# PSME3IP1 (PSME3-interacting protein) in Homo sapiens (entries 1 to 274 of 549)

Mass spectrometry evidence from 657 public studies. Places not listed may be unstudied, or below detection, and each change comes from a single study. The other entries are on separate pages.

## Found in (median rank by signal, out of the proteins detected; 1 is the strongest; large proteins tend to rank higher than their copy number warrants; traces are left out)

• GSC456 glioblastoma stem cells — no. 710 of 7000 (1 study)
• HaCaT cells (Homo sapiens with Human alphaherpesvirus 1) — no. 900 of 5800 (1 study)
• telencephalic organoids — no. 940 of 5900 (1 study)
• A549-ACE2 cells (Homo sapiens with Severe acute respiratory syndrome-related coronavirus) — no. 1100 of 5700 (1 study)
• fibroblasts (Homo sapiens with Human betaherpesvirus 5) — no. 1300 of 6900 (1 study)
• JeKo-1 cells — no. 1200 of 5500 (1 study)
• SEM cells — no. 1400 of 8100 (1 study)
• KMS-34 cells — no. 1100 of 4700 (1 study)
• SNU-423 cells — no. 1300 of 6600 (1 study)
• MAST109 cells — no. 1600 of 8700 (1 study)
• double-positive cells — no. 1300 of 5800 (1 study)
• H1792 cells — no. 900 of 2900 (1 study)
• neurons — no. 1300 of 5800 (1 study)
• JJN-3 cells — no. 1600 of 8400 (1 study)
• U1 cells (Homo sapiens with Human immunodeficiency virus 1) — no. 1400 of 6400 (1 study)
• RC-K8 cells — no. 1600 of 7800 (1 study)
• Mast97 cells — no. 1700 of 8700 (1 study)
• lymphoma cell lines — no. 1800 of 9100 (1 study)
• BeWo b30 cells — no. 1200 of 4000 (1 study)
• embryoid bodies — no. 1600 of 7200 (1 study)
• EBC-1 cells — no. 1400 of 5000 (2 studies, 980 to 1800)
• NT2 cells — no. 1500 of 6100 (2 studies, 690 to 2400)
• MFM223 and MDA-MB-231 cells — no. 1700 of 6900 (1 study)
• leukemic stem/progenitor cells — no. 1800 of 7800 (1 study)
• KCNR cells — no. 2000 of 8700 (1 study)
• mobilized peripheral blood CD34+ cells — no. 1900 of 8300 (1 study)
• HLE-B3 cells — no. 1500 of 4600 (1 study)
• SW620 cells — no. 1800 of 6700 (4 studies, 1400 to 2200)
• JSQ-3 cells — no. 1200 of 3300 (1 study)
• melanoma cells — no. 1900 of 7400 (1 study)
• luminal progenitor cells — no. 1700 of 5800 (1 study)
• hESC-derived organoids — no. 1800 of 7200 (1 study)
• EA.hy926 cells — no. 1900 of 7900 (2 studies, 1700 to 2200)
• WM239A cells — no. 1900 of 7200 (1 study)
• MD55A3 cells — no. 1900 of 7700 (1 study)
• Ewing sarcoma cells — no. 1900 of 7300 (1 study)
• 1321N1 cells — no. 2300 of 11000 (1 study)
• OPM-2 cells — no. 2000 of 8100 (1 study)
• K562 cells — no. 1800 of 6100 (19 studies, middle half 1400 to 2200)
• HPB-ALL cells — no. 1300 of 3200 (1 study)
• U-87 MG cells — no. 2000 of 7400 (1 study)
• LP-1 cells — no. 2100 of 8100 (1 study)
• synovial fibroblasts — no. 1500 of 4100 (2 studies, 1300 to 1600)
• U937 cells — no. 1700 of 5400 (6 studies, 1200 to 2800)
• mammary epithelial and breast cancer cell lines — no. 1500 of 4300 (1 study)
• testis — no. 1800 of 5700 (1 study)
• KM12C cells — no. 1900 of 6800 (1 study)
• Hep3B2.1-7 cells — no. 1900 of 6600 (1 study)
• NCI-H1568 cells — no. 2000 of 7200 (1 study)
• Jurkat cells — no. 1900 of 6000 (16 studies, middle half 1600 to 2200)
• A549 cells (Homo sapiens with Severe acute respiratory syndrome coronavirus 2) — no. 1900 of 6000 (2 studies, 1400 to 2400)
• SH-SY5Y cells — no. 2100 of 7500 (13 studies, middle half 1800 to 3100)
• BLM cells — no. 2200 of 7700 (1 study)
• BEAS-2B cells — no. 1800 of 5100 (2 studies, 1000 to 2600)
• A375R cells — no. 1900 of 5600 (1 study)
• T24 cells — no. 1900 of 6100 (2 studies, 910 to 3000)
• Ewing sarcoma xenograft tumors (Homo sapiens with Mus musculus) — no. 1900 of 5600 (1 study)
• NBL-S cells — no. 1600 of 3900 (1 study)
• RPMI-8226 cells — no. 2000 of 6200 (2 studies, 1000 to 2900)
• foreskin fibroblasts — no. 2100 of 7200 (1 study)
• OCI-Ly1 cells — no. 2200 of 7900 (1 study)
• SUP-T1 cells — no. 1300 of 2700 (2 studies, 1300 to 1400)
• SK-MEL-147 cells — no. 2300 of 8000 (1 study)
• MO3.13 cells — no. 1100 of 2000 (1 study)
• bone marrow mesenchymal stromal cells — no. 2000 of 5800 (1 study)
• KM12SM cells — no. 2100 of 6700 (1 study)
• 293T cells (Homo sapiens with Severe acute respiratory syndrome coronavirus 2) — no. 2300 of 7600 (1 study)
• pluripotent stem cell-derived neurons — no. 1700 of 4100 (1 study)
• SQ20B cells — no. 1500 of 3200 (1 study)
• A549-hACE2 cells (Homo sapiens with Severe acute respiratory syndrome coronavirus 2) — no. 2200 of 6700 (1 study)
• A549-hACE2 cells — no. 2200 of 6700 (1 study)
• OCI-AML5 cells — no. 2000 of 5900 (1 study)
• 293T cells — no. 2300 of 7600 (1 study)
• KM12L4a cells — no. 2000 of 5600 (1 study)
• A549 cells (Homo sapiens with Human adenovirus C serotype 5) — no. 2000 of 5600 (1 study)
• neural stem cells — no. 2500 of 8400 (2 studies, 2100 to 2900)
• Ishikawa cells — no. 2200 of 6800 (1 study)
• HPAC cells — no. 2100 of 6100 (1 study)
• HCT-15 cells — no. 2100 of 5900 (2 studies, 730 to 3400)
• SK-OV-3 cells — no. 1700 of 3900 (3 studies, 800 to 3200)
• colon organoids — no. 2400 of 7500 (1 study)
• BT-20 cells — no. 2100 of 6000 (2 studies, 2000 to 2300)
• SKOV3-IP1 cells — no. 2200 of 6300 (1 study)
• fibroblasts (Homo sapiens with Murine respirovirus) — no. 2300 of 7300 (1 study)
• glioblastoma cells — no. 2300 of 7200 (3 studies, 1900 to 5500)
• SW480 cells — no. 2300 of 6900 (7 studies, 1900 to 3500)
• keratinocytes — no. 1800 of 4200 (3 studies, 950 to 2300)
• MM.1S cells — no. 2200 of 6400 (6 studies, 1500 to 2600)
• brain endothelial cells — no. 2500 of 8500 (1 study)
• NLF cells — no. 1600 of 3600 (1 study)
• HAP1 cells — no. 2300 of 7100 (9 studies, middle half 2000 to 2800)
• myotubes — no. 1900 of 4800 (1 study)
• cultured cancer cells — no. 2500 of 8300 (1 study)
• LUHMES cells — no. 1900 of 4700 (2 studies, 1200 to 2600)
• T-ALL cells — no. 2400 of 7500 (1 study)
• H460 cells — no. 1900 of 4800 (2 studies, 1400 to 2500)
• P12-ICHIKAWA cells — no. 1600 of 3300 (1 study)
• SIG-M5 cells — no. 2100 of 5800 (1 study)
• iPSC-derived neuronal cells — no. 2500 of 7600 (1 study)
• T2 cells — no. 1900 of 4700 (1 study)
• A431/CCKBR cells — no. 1700 of 3500 (1 study)
• HaCaT cells — no. 2400 of 7100 (4 studies, 1000 to 2800)
• NCI-H1975 cells — no. 2500 of 7900 (1 study)
• OCI-AML3 cells — no. 1900 of 4300 (3 studies, 310 to 2400)
• T cells — no. 1900 of 4400 (3 studies, 1500 to 3400)
• HFFF-TERT fibroblasts (Homo sapiens with human cytomegalovirus) — no. 2400 of 7300 (1 study)
• DAOY cells — no. 2200 of 5900 (2 studies, 1800 to 2600)
• BT-549 cells — no. 2200 of 5900 (4 studies, 1900 to 2500)
• TEX cells — no. 2400 of 6800 (1 study)
• U2OS cells — no. 2300 of 6600 (13 studies, middle half 2000 to 2600)
• SK-N-BE(2)-C cells — no. 2000 of 4700 (1 study)
• Caki-1 cells — no. 1700 of 3400 (1 study)
• MOLT-4 cells — no. 2200 of 5600 (2 studies, 2000 to 2300)
• neuroblastoma cells — no. 1800 of 3800 (1 study)
• AC16 cells — no. 2300 of 6500 (2 studies, 2100 to 2600)
• H1299 cells — no. 2500 of 7300 (3 studies, 1900 to 4200)
• LNCaP AI cells — no. 2400 of 6700 (1 study)
• skin-derived mast cells — no. 1900 of 4100 (1 study)
• A549 cells — no. 2300 of 6300 (24 studies, middle half 1800 to 2900)
• MIA PaCa-2 cells — no. 2300 of 6100 (7 studies, 1900 to 4000)
• fibroblasts — no. 2500 of 7300 (3 studies, 2000 to 4200)
• SKM-1 cells — no. 2300 of 6000 (1 study)
• A1847 cells — no. 1900 of 4400 (1 study)
• ML-2 cells — no. 2200 of 5800 (1 study)
• prostate cancer cells — no. 2700 of 8400 (2 studies, 2200 to 3200)
• aortic endothelial cells — no. 2300 of 6100 (2 studies, 1900 to 2700)
• RKO cells — no. 2500 of 7300 (3 studies, 1800 to 2700)
• A2780 cells — no. 2500 of 7300 (3 studies, 1500 to 2600)
• DLD-1 cells — no. 2600 of 7800 (4 studies, 2000 to 3500)
• A549-ACE2 cells — no. 2200 of 5700 (3 studies, 1000 to 2700)
• stem cell-derived islets — no. 2000 of 4700 (1 study)
• MEL202 R625G-DEG cells — no. 2600 of 7900 (1 study)
• Huh7 cells (Homo sapiens with Severe acute respiratory syndrome coronavirus 2) — no. 2300 of 5900 (2 studies, 1800 to 2800)
• trophectoderm-like cells — no. 2800 of 8600 (1 study)
• LX-2 cells — no. 2600 of 7300 (2 studies, 1600 to 3500)
• KARPAS-45 cells — no. 1700 of 3400 (1 study)
• CD34+ hematopoietic stem/progenitor cells — no. 2500 of 7000 (1 study)
• SK-MEL-2 cells — no. 2400 of 6600 (1 study)
• ovarian clear cell carcinoma cells — no. 2400 of 6100 (1 study)
• KBM-7 cells — no. 2600 of 7500 (1 study)
• OCI-AML2 cells — no. 2200 of 5200 (2 studies)
• SW1990 cells — no. 2500 of 7000 (1 study)
• UT-7 cells — no. 2300 of 5900 (1 study)
• CCRF-CEM cells — no. 1800 of 3600 (1 study)
• ALL-SIL cells — no. 1800 of 3300 (1 study)
• SeAx cells — no. 1800 of 3500 (1 study)
• Calu-3 cells (Homo sapiens with Severe acute respiratory syndrome coronavirus 2) — no. 2600 of 7400 (3 studies, 2600 to 2700)
• H9 embryonic stem cells — no. 2100 of 4600 (1 study)
• NT2-D1 cells — no. 2100 of 4800 (1 study)
• 143B cells — no. 2100 of 4500 (1 study)
• OCI cells — no. 1700 of 2900 (1 study)
• MV4-11 cells — no. 2400 of 6000 (5 studies, 1100 to 2500)
• iPSC-derived neural cells — no. 2800 of 8300 (1 study)
• A431 cells — no. 2800 of 7900 (3 studies, 2100 to 2800)
• LOUCY cells — no. 1900 of 3600 (1 study)
• HEK293T cells — no. 2300 of 5600 (35 studies, middle half 1800 to 2800)
• HUVEC-CS cells — no. 2400 of 5900 (1 study)
• A549 cells (Homo sapiens with Simian adenovirus Y25 with Severe acute respiratory syndrome coronavirus 2) — no. 2500 of 6400 (1 study)
• A549 cells (Homo sapiens with Influenza B virus) — no. 2300 of 5300 (1 study)
• PL-21 cells — no. 2400 of 5700 (1 study)
• AMO-1 cells — no. 2000 of 3900 (2 studies, 1200 to 2700)
• NCI-H929 cells — no. 2900 of 8500 (1 study)
• ACHN cells — no. 1800 of 3400 (1 study)
• RS4;11 cells — no. 2400 of 5800 (1 study)
• C1R cells — no. 1500 of 2200 (1 study)
• 1BR3-hTERT cells — no. 2700 of 7400 (1 study)
• PC-3 cells — no. 2700 of 7500 (3 studies, 2600 to 3300)
• SD-1 cells — no. 2400 of 5700 (1 study)
• HEK293 cells — no. 2600 of 6800 (37 studies, middle half 2000 to 3100)
• QBI-293 cells — no. 2600 of 7000 (1 study)
• THP-1 cells — no. 2400 of 5900 (12 studies, middle half 2100 to 2600)
• SCC61 cells — no. 1800 of 3300 (1 study)
• SNU-C5 cells (Homo sapiens with Escherichia coli) — no. 3000 of 9100 (1 study)
• HK-2 cells (Homo sapiens with Severe acute respiratory syndrome coronavirus 2) — no. 2100 of 4300 (1 study)
• kidney endothelial cells — no. 2900 of 8500 (1 study)
• MOLM-13 cells — no. 2800 of 7600 (2 studies, 2600 to 3000)
• MOLT-16 cells — no. 1900 of 3400 (1 study)
• lung endothelial cells — no. 3000 of 8500 (1 study)
• A375 cells — no. 2500 of 6000 (12 studies, middle half 2000 to 2900)
• A549 cells (Homo sapiens with Influenza A virus) — no. 2700 of 7100 (4 studies, 2300 to 3700)
• AC16 cells (Homo sapiens with Severe acute respiratory syndrome coronavirus 2) — no. 2100 of 4400 (1 study)
• EOL-1 cells — no. 2500 of 5900 (1 study)
• HEL92.1.7 cells — no. 2500 of 5800 (1 study)
• SK-N-BE(2) cells — no. 2600 of 6600 (2 studies, 2600 to 2700)
• HUVEC — no. 2800 of 7500 (4 studies, 2600 to 3100)
• PEER cells — no. 1900 of 3400 (1 study)
• SNU-C5 cells — no. 2900 of 8000 (1 study)
• Flp-In T-REx 293 cells — no. 3000 of 8300 (1 study)
• induced pluripotent stem cells — no. 2900 of 7800 (11 studies, middle half 2200 to 3000)
• A549-ACE2 cells (Homo sapiens with Severe acute respiratory syndrome coronavirus 2) — no. 2500 of 5700 (3 studies, 1200 to 2700)
• coronary artery endothelial cells — no. 2300 of 4800 (2 studies, 1800 to 2700)
• A-498 cells — no. 2400 of 5300 (2 studies, 2100 to 2700)
• RPE1 cells — no. 2400 of 5100 (2 studies, 2000 to 2700)
• NB4 cells — no. 2500 of 6000 (1 study)
• Ramos cells — no. 2200 of 4500 (5 studies, 1100 to 3200)
• SK-MEL-239 cells — no. 2300 of 4700 (1 study)
• Calu-3 cells — no. 2800 of 7400 (2 studies, 2600 to 3100)
• valve interstitial cells — no. 2900 of 7600 (1 study)
• HSB-2 cells — no. 1900 of 3300 (1 study)
• embryonic stem cells — no. 2800 of 7200 (5 studies, 2600 to 3200)
• NCI-H2030 cells — no. 2500 of 5600 (2 studies, 2300 to 2700)
• breast cell lines — no. 1600 of 2300 (1 study)
• stem cell-derived cerebral organoids — no. 2500 of 5600 (1 study)
• PLB-985 cells — no. 2600 of 5900 (1 study)
• ME-1 cells — no. 2600 of 5800 (1 study)
• MCF7 and T47D cells — no. 2900 of 7400 (1 study)
• ChiPS4 cells — no. 2100 of 3900 (1 study)
• renal proximal tubular epithelial cells (Homo sapiens with BK polyomavirus) — no. 2900 of 7500 (1 study)
• KG-1 cells — no. 2600 of 6000 (1 study)
• KG-1a cells — no. 2600 of 6000 (1 study)
• gastric cancer cell lines — no. 3000 of 7500 (1 study)
• pericytes (Homo sapiens with Severe acute respiratory syndrome coronavirus 2) — no. 2800 of 6500 (1 study)
• MDA-MB-231 cells — no. 2600 of 5700 (21 studies, middle half 2100 to 3100)
• cardiac endothelial cells — no. 3200 of 8400 (1 study)
• pericytes (Homo sapiens with Human immunodeficiency virus 1 with Severe acute respiratory syndrome coronavirus 2) — no. 2800 of 6500 (1 study)
• SK-N-BE(2) cells (Homo sapiens with Human alphaherpesvirus 3) — no. 2600 of 5600 (1 study)
• iPSC-derived cardiac cells — no. 2900 of 6800 (1 study)
• liver endothelial cells — no. 3200 of 8400 (1 study)
• MCF-7 cells — no. 2800 of 6500 (18 studies, middle half 2000 to 3400)
• Hs 766T cells — no. 1800 of 2700 (1 study)
• T47D cells — no. 2600 of 5600 (5 studies, 1300 to 3800)
• HEK293 Flp-In cells — no. 3200 of 8400 (1 study)
• SK-MEL-28 cells — no. 3700 of 11000 (1 study)
• HT-1080 cells — no. 2500 of 5000 (5 studies, 2000 to 3500)
• renal proximal tubular epithelial cells — no. 3100 of 7500 (1 study)
• SK-BR-3 cells — no. 2600 of 5700 (2 studies, 1400 to 3900)
• Caco-2 cells (Homo sapiens with Severe acute respiratory syndrome coronavirus 2) — no. 2500 of 5100 (4 studies, 1800 to 3000)
• H1975 cells — no. 1900 of 3000 (1 study)
• HMEC-1 cells — no. 2000 of 3300 (1 study)
• CHME3 cells — no. 2200 of 3800 (1 study)
• bone marrow plasma cells — no. 2700 of 5900 (1 study)
• GP2d cells — no. 2800 of 6200 (1 study)
• HCC1937 cells — no. 2300 of 4100 (1 study)
• neural stem cell spheroids — no. 1800 of 2600 (1 study)
• pluripotent stem cells — no. 2700 of 5600 (1 study)
• HCT116 cells — no. 2800 of 6000 (20 studies, middle half 2400 to 3400)
• colorectal tumor — no. 3600 of 10000 (1 study)
• skin fibroblasts — no. 2600 of 5100 (4 studies, 2000 to 3900)
• MEG-01 cells — no. 3100 of 7400 (1 study)
• 22Rv1 cells — no. 2700 of 5500 (6 studies, 1800 to 3100)
• SUM159PT cells — no. 2700 of 5600 (5 studies, 1600 to 3400)
• IMR-32 cells — no. 2000 of 3200 (1 study)
• dermal microvascular endothelial cells — no. 3000 of 6700 (2 studies, 2900 to 3100)
• HL-60 cells — no. 2800 of 5700 (3 studies, 1400 to 3300)
• Mono-Mac-6 cells — no. 2800 of 6000 (1 study)
• GAMG cells — no. 3000 of 7000 (2 studies, 2600 to 3500)
• SET-2 cells — no. 2800 of 5900 (1 study)
• SF188 cells — no. 1900 of 2800 (1 study)
• SU.86.86 cells — no. 3300 of 7900 (1 study)
• colorectal cancer organoids — no. 2900 of 6200 (1 study)
• LS180 cells — no. 3900 of 11000 (1 study)
• blood outgrowth endothelial cells — no. 3400 of 8300 (1 study)
• NB1 cells — no. 3400 of 8300 (2 studies, 3000 to 3800)
• iPSC-derived midbrain progenitor cells — no. 3000 of 6700 (1 study)
• ARPE-19 cells — no. 3400 of 8300 (1 study)
• Kasumi-1 cells — no. 2500 of 4500 (3 studies, 1300 to 2700)
• LNCaP cells — no. 3000 of 6300 (2 studies, 2900 to 3000)
• brain microvascular endothelial cells — no. 3000 of 6500 (2 studies, 3000 to 3100)
• BJ-5ta cells — no. 3000 of 6400 (1 study)
• DU145 cells — no. 3000 of 6200 (2 studies, 2700 to 3300)
• U251 cells — no. 2800 of 5400 (3 studies, 2200 to 2900)
• NCI-H292 cells — no. 2900 of 6000 (1 study)
• iPSC-derived neurons — no. 3100 of 6900 (3 studies, 2900 to 4100)
• OE19 cells — no. 2200 of 3200 (1 study)
• Huh7 xenograft tumor (Homo sapiens with Mus musculus) — no. 2500 of 4400 (1 study)
• OE33 cells — no. 2600 of 4600 (2 studies, 2300 to 2800)
• endothelial colony forming cells — no. 3500 of 8300 (1 study)
• HGEK-16 gingival keratinocytes (Homo sapiens with Aggregatibacter aphrophilus with Aggregatibacter actinomycetemcomitans) — no. 2200 of 3300 (1 study)
• THP-1 cells (Homo sapiens with Semliki Forest virus) — no. 2700 of 4900 (1 study)
• TIG-3 cells — no. 3100 of 6700 (1 study)
• UM-UC-3 cells — no. 2800 of 5200 (1 study)
• mesenchymal stem cells — no. 3200 of 6900 (2 studies, 2300 to 4100)
• giant cell tumor of bone cells — no. 3200 of 7000 (1 study)
• medulloblastoma — no. 3300 of 7200 (1 study)